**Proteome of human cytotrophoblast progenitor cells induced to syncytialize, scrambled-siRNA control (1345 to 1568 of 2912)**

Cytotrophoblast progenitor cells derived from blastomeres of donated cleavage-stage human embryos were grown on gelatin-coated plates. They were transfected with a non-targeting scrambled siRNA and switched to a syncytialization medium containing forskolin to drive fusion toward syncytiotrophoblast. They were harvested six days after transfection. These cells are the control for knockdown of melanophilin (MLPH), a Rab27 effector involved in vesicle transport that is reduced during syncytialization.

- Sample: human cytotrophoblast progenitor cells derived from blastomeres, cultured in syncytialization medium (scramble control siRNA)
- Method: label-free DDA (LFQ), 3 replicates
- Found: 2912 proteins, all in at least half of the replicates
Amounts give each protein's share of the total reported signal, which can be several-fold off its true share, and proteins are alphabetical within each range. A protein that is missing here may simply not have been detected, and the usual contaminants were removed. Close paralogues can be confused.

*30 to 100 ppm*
symbol,description
ABHD10,"Palmitoyl-protein thioesterase ABHD10, mitochondrial"
ACAD9,"Complex I assembly factor ACAD9, mitochondrial"
ACIN1,Apoptotic chromatin condensation inducer in the nucleus
ACOT1/ACOT2,Acyl-coenzyme A thioesterase 1
ADK,Adenosine kinase
ADSS2,Adenylosuccinate synthetase isozyme 2
AFAP1L2,Actin filament-associated protein 1-like 2
AGK,"Acylglycerol kinase, mitochondrial"
AGPS,"Alkyldihydroxyacetonephosphate synthase, peroxisomal"
AHCYL1,S-adenosylhomocysteine hydrolase-like protein 1
AK2,"Adenylate kinase 2, mitochondrial"
AKAP12,A-kinase anchor protein 12
ANXA3,Annexin A3
AP1G1,AP-1 complex subunit gamma-1
AP1M1,AP-1 complex subunit mu-1
AP2S1,AP-2 complex subunit sigma
ARFGAP3,ADP-ribosylation factor GTPase-activating protein 3
ARHGEF2,Rho guanine nucleotide exchange factor 2
ARL3,ADP-ribosylation factor-like protein 3
ATP1B3,Sodium/potassium-transporting ATPase subunit beta-3
ATP5PD,"ATP synthase peripheral stalk subunit d, mitochondrial"
CCAR2,Cell cycle and apoptosis regulator protein 2
CCDC47,PAT complex subunit CCDC47
CCDC6,Coiled-coil domain-containing protein 6
CD47,Leukocyte surface antigen CD47
CDK5,Cyclin-dependent kinase 5
CERS2,Ceramide synthase 2
CNPY3,Protein canopy homolog 3
COL15A1,Collagen alpha-1(XV) chain
COL18A1,Collagen alpha-1(XVIII) chain
COX5A,"Cytochrome c oxidase subunit 5A, mitochondrial"
CPT1A,"Carnitine O-palmitoyltransferase 1, liver isoform"
CPT2,"Carnitine O-palmitoyltransferase 2, mitochondrial"
CRELD1,Protein disulfide isomerase CRELD1
CRK,Adapter molecule crk
CRKL,Crk-like protein
CTPS1,CTP synthase 1
CYB5R1,NADH-cytochrome b5 reductase 1
DCTN4,Dynactin subunit 4
DDAH1,"N(G),N(G)-dimethylarginine dimethylaminohydrolase 1"
DDRGK1,DDRGK domain-containing protein 1
DEK,Protein DEK
DENR,Density-regulated protein
DHRS4/DHRS4L2,Dehydrogenase/reductase SDR family member 4
DKC1,H/ACA ribonucleoprotein complex subunit DKC1
DNAJA1,DnaJ homolog subfamily A member 1
DNAJA2,DnaJ homolog subfamily A member 2
DNAJB1,DnaJ homolog subfamily B member 1
DNAJC13,DnaJ homolog subfamily C member 13
DPM1,Dolichol-phosphate mannosyltransferase subunit 1
DRG2,Developmentally-regulated GTP-binding protein 2
DYNLRB1/DYNLRB2,Dynein light chain roadblock-type 1
EDF1,Endothelial differentiation-related factor 1
EFHD2,EF-hand domain-containing protein D2
EFTUD2,116 kDa U5 small nuclear ribonucleoprotein component
EIF2AK2,"Interferon-induced, double-stranded RNA-activated protein kinase"
EIF2B2,Translation initiation factor eIF2B subunit beta
ELOVL5,Very long chain fatty acid elongase 5
EMC7,Endoplasmic reticulum membrane protein complex subunit 7
EMILIN1,EMILIN-1
ERGIC2,Endoplasmic reticulum-Golgi intermediate compartment protein 2
ERGIC3,Endoplasmic reticulum-Golgi intermediate compartment protein 3
ERLIN1,Erlin-1
EXOC7,Exocyst complex component 7
FAM98B,Protein FAM98B
FARSA,Phenylalanine--tRNA ligase alpha subunit
FCGRT,IgG receptor FcRn large subunit p51
FDXR,"NADPH:adrenodoxin oxidoreductase, mitochondrial"
FECH,"Ferrochelatase, mitochondrial"
FKBP14,Peptidyl-prolyl cis-trans isomerase FKBP14
FLOT2,Flotillin-2
FNDC3B,Fibronectin type III domain-containing protein 3B
FUBP3,Far upstream element-binding protein 3
G3BP2,Ras GTPase-activating protein-binding protein 2
GALK1,Galactokinase
GGH,Gamma-glutamyl hydrolase
GLIPR2,Golgi-associated plant pathogenesis-related protein 1
GMPPB,Mannose-1-phosphate guanylyltransferase catalytic subunit beta
GMPS,GMP synthase [glutamine-hydrolyzing]
GNA11,Guanine nucleotide-binding protein subunit alpha-11
GNAI1,Guanine nucleotide-binding protein G(i) subunit alpha-1
GNB4,Guanine nucleotide-binding protein subunit beta-4
GNPDA1,Glucosamine-6-phosphate deaminase 1
GPD2,"Glycerol-3-phosphate dehydrogenase, mitochondrial"
GSS,Glutathione synthetase
GSTM2,Glutathione S-transferase Mu 2
GULP1,PTB domain-containing engulfment adapter protein 1
H1-10,Histone H1.10
H6PD,GDH/6PGL endoplasmic bifunctional protein
HADH,"Hydroxyacyl-coenzyme A dehydrogenase, mitochondrial"
HDGFL2,Hepatoma-derived growth factor-related protein 2
HEBP2,Heme-binding protein 2
HMGB3,High mobility group protein B3
HUWE1,E3 ubiquitin-protein ligase HUWE1
IDE,Insulin-degrading enzyme
IMPA1,Inositol monophosphatase 1
IMPDH1,Inosine-5'-monophosphate dehydrogenase 1
JPT1,Jupiter microtubule associated homolog 1
KLC1,Kinesin light chain 1
KPNA6,Importin subunit alpha-7
LANCL1,Glutathione S-transferase LANCL1
LGALS3BP,Galectin-3-binding protein
LMF2,Lipase maturation factor 2
LOX,Protein-lysine 6-oxidase
LRRC47,Leucine-rich repeat-containing protein 47
LUC7L2/FMC1,Putative RNA-binding protein Luc7-like 2
MACF1,"Microtubule-actin cross-linking factor 1, isoforms 1/2/3/4/5"
MAP1A,Microtubule-associated protein 1A
MBNL1,Muscleblind-like protein 1
MON2,Protein MON2 homolog
MOXD1,DBH-like monooxygenase protein 1
MRPL16,Large ribosomal subunit protein uL16m
MRPL37,Large ribosomal subunit protein mL37
MYO6,Unconventional myosin-VI
NCEH1,Neutral cholesterol ester hydrolase 1
NDUFA12,NADH dehydrogenase [ubiquinone] 1 alpha subcomplex subunit 12
NDUFS5,NADH dehydrogenase [ubiquinone] iron-sulfur protein 5
NDUFS7,"NADH dehydrogenase [ubiquinone] iron-sulfur protein 7, mitochondrial"
NDUFV2,"NADH dehydrogenase [ubiquinone] flavoprotein 2, mitochondrial"
NECAP2,Adaptin ear-binding coat-associated protein 2
NEXN,Nexilin
NIT2,Omega-amidase NIT2
NOP58,Nucleolar protein 58
NRBP1,Nuclear receptor-binding protein
NUP93,Nuclear pore complex protein Nup93
NXN,Nucleoredoxin
OCIAD1,OCIA domain-containing protein 1
OXCT1,"Succinyl-CoA:3-ketoacid coenzyme A transferase 1, mitochondrial"
PAIP1,Polyadenylate-binding protein-interacting protein 1
PALM2AKAP2,PALM2-AKAP2 fusion protein
PBDC1,Protein PBDC1
PBXIP1,Pre-B-cell leukemia transcription factor-interacting protein 1
PCYT1A,Choline-phosphate cytidylyltransferase A
PDS5B,Sister chromatid cohesion protein PDS5 homolog B
PFKM,"ATP-dependent 6-phosphofructokinase, muscle type"
PIN1,Peptidyl-prolyl cis-trans isomerase NIMA-interacting 1
PITPNA,Phosphatidylinositol transfer protein alpha isoform
PLAT,Tissue-type plasminogen activator
PLBD2,Putative phospholipase B-like 2
PLXNB2,Plexin-B2
PPP1R12A,Protein phosphatase 1 regulatory subunit 12A
PPP1R18,Phostensin
PPP2R2A,Serine/threonine-protein phosphatase 2A 55 kDa regulatory subunit B alpha isoform
PREP,Prolyl endopeptidase
PRKACA,cAMP-dependent protein kinase catalytic subunit alpha
PRKRA,Interferon-inducible double-stranded RNA-dependent protein kinase activator A
PSIP1,PC4 and SFRS1-interacting protein
PSMB9,Proteasome subunit beta type-9
PSMD10,26S proteasome non-ATPase regulatory subunit 10
PSMD5,26S proteasome non-ATPase regulatory subunit 5
PSMD8,26S proteasome non-ATPase regulatory subunit 8
PSMD9,26S proteasome non-ATPase regulatory subunit 9
PTCD3,Small ribosomal subunit protein mS39
PTPN1,Tyrosine-protein phosphatase non-receptor type 1
PTPN11,Tyrosine-protein phosphatase non-receptor type 11
PTRH2,"Peptidyl-tRNA hydrolase 2, mitochondrial"
PURB,Transcriptional regulator protein Pur-beta
PXDN,Peroxidasin homolog
QDPR,Dihydropteridine reductase
RAB23,Ras-related protein Rab-23
RAB32,Ras-related protein Rab-32
RANBP3,Ran-binding protein 3
RAP1A,Ras-related protein Rap-1A
RBBP7,Histone-binding protein RBBP7
RBM39,RNA-binding protein 39
RBM8A,RNA-binding protein 8A
RBMS1,"RNA-binding motif, single-stranded-interacting protein 1"
RCC1,Regulator of chromosome condensation
RDH10,Retinol dehydrogenase 10
RHEB,GTP-binding protein Rheb
RSU1,Ras suppressor protein 1
SAR1B,Small COPII coat GTPase SAR1B
SDCBP,Syntenin-1
SEC24A,Protein transport protein Sec24A
SEC62,Translocation protein SEC62
SELENOF,Selenoprotein F
SERPINB1,Leukocyte elastase inhibitor
SERPINE2,Glia-derived nexin
SF3B2,Splicing factor 3B subunit 2
SH3GLB1,Endophilin-B1
SKP1,S-phase kinase-associated protein 1
SLC16A1,Monocarboxylate transporter 1
SLC16A3,Monocarboxylate transporter 4
SLC25A13,"Electrogenic aspartate/glutamate antiporter SLC25A13, mitochondrial"
SMCHD1,Structural maintenance of chromosomes flexible hinge domain-containing protein 1
SNX2,Sorting nexin-2
SORD,Sorbitol dehydrogenase
SPCS1,Signal peptidase complex subunit 1
SQSTM1,Sequestosome-1
SRP54,Signal recognition particle subunit SRP54
SRPRA,Signal recognition particle receptor subunit alpha
SUCLA2,"Succinate--CoA ligase [ADP-forming] subunit beta, mitochondrial"
SUMF2,Inactive C-alpha-formylglycine-generating enzyme 2
THBS1,Thrombospondin-1
TIAL1,Nucleolysin TIAR
TIMM44,Mitochondrial import inner membrane translocase subunit TIM44
TJP1,Tight junction protein 1
TMED4,Transmembrane emp24 domain-containing protein 4
TMEM167A,Protein kish-A
TMEM214,Transmembrane protein 214
TMEM33,Transmembrane protein 33
TMSB4X,Thymosin beta-4
TNKS1BP1,182 kDa tankyrase-1-binding protein
TOM1,Target of Myb1 membrane trafficking protein
TOMM70,Mitochondrial import receptor subunit TOM70
TP53BP1,TP53-binding protein 1
TPBG,Trophoblast glycoprotein
TPR,Nucleoprotein TPR
TRA2B,Transformer-2 protein homolog beta
TRAP1,"Heat shock protein 75 kDa, mitochondrial"
TRIOBP,TRIO and F-actin-binding protein
TWSG1,Twisted gastrulation protein homolog 1
TXLNA,Alpha-taxilin
UACA,Uveal autoantigen with coiled-coil domains and ankyrin repeats
UBA6,Ubiquitin-like modifier-activating enzyme 6
UBE2I,SUMO-conjugating enzyme UBC9
UBFD1,Ubiquitin domain-containing protein UBFD1
UBLCP1,Ubiquitin-like domain-containing CTD phosphatase 1
UCHL3,Ubiquitin carboxyl-terminal hydrolase isozyme L3
WDFY1,WD repeat and FYVE domain-containing protein 1
WDR77,Methylosome protein WDR77
YAP1,Transcriptional coactivator YAP1
YWHAH,14-3-3 protein eta
ZC3H15,Zinc finger CCCH domain-containing protein 15